Streptomyces coelicolor SCO4880, N-acylneuraminate cytidylyltransferase

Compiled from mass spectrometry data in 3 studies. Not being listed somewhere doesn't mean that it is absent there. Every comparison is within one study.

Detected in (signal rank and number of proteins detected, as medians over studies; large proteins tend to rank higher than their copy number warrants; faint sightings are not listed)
* cultured cells | rank 470 of 1900 (2 studies, 250 to 690)

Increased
* mycelium of Streptomyces coelicolor M1152 from batch fermentations | 65 h vs 33 h after inoculation (after vs before phosphate depletion) | 19× (n=3)

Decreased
* Streptomyces coelicolor colonies grown on SFM agar | strain 2H1I vs wild type | 8.8× (n=3)
* Streptomyces coelicolor colonies grown on SFM agar | strain 9H1A vs wild type | 5.8× (n=3)